## Chlorocebus sabaeus ATP synthase subunit d, mitochondrial (A0A0D9QXA1)

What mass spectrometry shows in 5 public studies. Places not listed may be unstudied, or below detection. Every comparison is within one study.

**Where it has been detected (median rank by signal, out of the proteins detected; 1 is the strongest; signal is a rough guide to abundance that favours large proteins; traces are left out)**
* COS-7 cells; #420 of 7900 (1 study)
* Vero E6 cells (Chlorocebus sabaeus with Severe acute respiratory syndrome coronavirus 2); #390 of 4300 (4 studies, 210 to 940)
* Vero E6 cells; #530 of 5100 (2 studies, 220 to 850)